# Tars3 – threonine--tRNA ligase in Rattus norvegicus

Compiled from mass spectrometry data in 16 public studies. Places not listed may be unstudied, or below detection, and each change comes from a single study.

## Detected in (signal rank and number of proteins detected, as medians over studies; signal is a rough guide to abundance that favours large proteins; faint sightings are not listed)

  frontal cortex	#2100 of 5800 (2 studies, 2000 to 2200)
  INS-1E cells	#3200 of 10000 (1 study)
  nucleus accumbens	#2500 of 5900 (2 studies, 2400 to 2600)
  hippocampus	#2500 of 5600 (5 studies, 1900 to 4000)
  medial prefrontal cortex	#2300 of 4500 (1 study)
  heart	#2600 of 5500 (2 studies, 2400 to 2800)
  spinal cord	#2800 of 6700 (2 studies, 1700 to 4000)
  heart left ventricle	#2400 of 3600 (2 studies, 2100 to 2700)

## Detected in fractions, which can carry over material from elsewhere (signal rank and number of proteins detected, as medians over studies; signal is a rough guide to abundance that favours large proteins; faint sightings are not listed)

  INS-1E cells, cytoplasm	#1500 of 6800 (1 study)

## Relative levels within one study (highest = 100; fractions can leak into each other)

  fractions of INS-1E cells: cytoplasm 100, whole 31, membranes 8, nucleus 6

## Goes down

  MCAO with 7 days reperfusion vs sham [right cerebral cortex of adult rats]: 1.8-fold (n=4)

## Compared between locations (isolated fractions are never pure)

  cytoplasm vs total lysate [Rattus norvegicus INS-1E cells]: 2.5-fold higher (n=3)
  membrane fraction vs total lysate [Rattus norvegicus INS-1E cells]: 4.6-fold lower (n=3)
  nucleus vs total lysate [Rattus norvegicus INS-1E cells]: 5.4-fold lower (n=3)